Xenopus tropicalis tgm3l.7 Transglutaminase 3 like, gene 7

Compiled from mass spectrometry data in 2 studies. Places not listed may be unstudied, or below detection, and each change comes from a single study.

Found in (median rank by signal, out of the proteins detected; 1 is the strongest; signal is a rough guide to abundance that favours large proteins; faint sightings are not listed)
- back skin [#140 of 2100 (1 study)]
- toe tip with claw [#150 of 2100 (1 study)]
- toe tip [#210 of 2300 (1 study)]

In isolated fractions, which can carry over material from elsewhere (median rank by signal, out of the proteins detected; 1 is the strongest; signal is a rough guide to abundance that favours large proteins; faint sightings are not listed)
- skin, stratum corneum [#240 of 1200 (1 study)]

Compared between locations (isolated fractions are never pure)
- Xenopus tropicalis | clawless outer toe tips vs back skin | 1.9x lower (n=3)